Whole-body proteome of Caenorhabditis elegans ptl-1(ok621) mutants compared with wild type on day 2 of adulthood

PTL-1 is the nematode homolog of the microtubule-associated protein Tau and is expressed mainly in neurons. Whole hermaphrodites carrying the ptl-1(ok621) deletion allele and wild-type N2 animals were collected on day 2 of adulthood and compared by label-free data-independent mass spectrometry. The study links loss of PTL-1 to higher mitochondrial respiration, fusion and stress resistance.

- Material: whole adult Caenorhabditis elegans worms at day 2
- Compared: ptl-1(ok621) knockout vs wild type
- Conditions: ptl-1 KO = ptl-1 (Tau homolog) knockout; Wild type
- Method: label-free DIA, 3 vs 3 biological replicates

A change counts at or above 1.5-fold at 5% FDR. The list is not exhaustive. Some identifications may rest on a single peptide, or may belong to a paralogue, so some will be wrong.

Of 5068 proteins tested, 19 were higher and 10 lower in “ptl-1 KO” than in “Wild type”.

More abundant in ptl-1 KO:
pgp-1/pgp-3 (Multidrug resistance protein pgp-1): 26x, 3/3 agree; col-39 (Cuticle collagen 39): 25x, 3/3 agree; CELE_Y51H7C.13 (CC domain-containing protein): 10x, 3/3 agree; CELE_Y47G6A.15 (DUF148 domain-containing protein): 10x, 3/3 agree; bli-2 (Nematode cuticle collagen N-terminal domain-containing protein): 8x, 3/3 agree; CELE_Y39B6A.1 (Histidine-rich glycoprotein-like): 7.2x, 3/3 agree; ifc-1/ifc-2 (Intermediate filament protein ifc-1): 3x, 3/3 agree; tyr-2 (ShKT domain-containing protein): 2.5x, 3/3 agree; ule-3 (Uterine Lumin Expressed/locailized): 2.4x, 3/3 agree; wht-7 (ABC transporter domain-containing protein): 2.3x, 3/3 agree; B0513.4 (Transposase): 2.3x, 3/3 agree; B0205.13 (NADH dehydrogenase [ubiquinone] 1 alpha subcomplex subunit 1): 2.2x, 3/3 agree; CELE_T04A11.1 (Phenazine biosynthesis-like domain-containing protein): 2.2x, 3/3 agree; mev-1 (Succinate dehydrogenase cytochrome b560 subunit, mitochondrial): 2.1x, 3/3 agree; CELE_ZK813.3 (FIP (Fungus-Induced Protein) Related): 2.1x, 3/3 agree; CELE_F10D11.6 (BPI1 domain-containing protein): 2x, 3/3 agree; ule-5 (Uterine Lumin Expressed/locailized): 1.9x, 3/3 agree; irg-7 (Protein irg-7): 1.7x, 3/3 agree; pes-8 (Patterned Expression Site): 1.6x, 3/3 agree.

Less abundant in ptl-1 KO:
dys-1 (Dystrophin-1): 5.4x, 3/3 agree; CELE_Y49G5A.1 (BPTI/Kunitz inhibitor domain-containing protein): 4.5x, 3/3 agree; CELE_ZK909.3 (Guanosine-3',5'-bis(diphosphate) 3'-pyrophosphohydrolase MESH1): 3.5x, 3/3 agree; cht-1 (Probable endochitinase): 2.3x, 3/3 agree; fln-2 (Calponin-homology (CH) domain-containing protein): 2.2x, 3/3 agree; CELE_T14G8.3 (Hypoxia up-regulated protein 1): 2.1x, 3/3 agree; ftn-2 (Ferritin): 2.1x, 3/3 agree; spp-17 (Saposin B-type domain-containing protein): 2.1x, 3/3 agree; hil-3 (Histone H1.3): 2x, 3/3 agree; CELE_Y11D7A.10 (NADH dehydrogenase [ubiquinone] 1 alpha subcomplex subunit 4): 1.9x, 3/3 agree.

A small set of proteins passes the test, led by large increases in the P-glycoprotein PGP-1 and the cuticle collagens COL-39 and BLI-2. Two respiratory chain subunits, an NDUFA1-like complex I subunit and the complex II subunit MEV-1, are modestly higher, while an NDUFA4-like NADH dehydrogenase subunit, dystrophin DYS-1 and the filamin FLN-2 are lower. The mutant is a separately maintained strain, so some differences may reflect genetic background rather than loss of ptl-1, and because whole animals were used, changes confined to neurons are diluted by other tissues.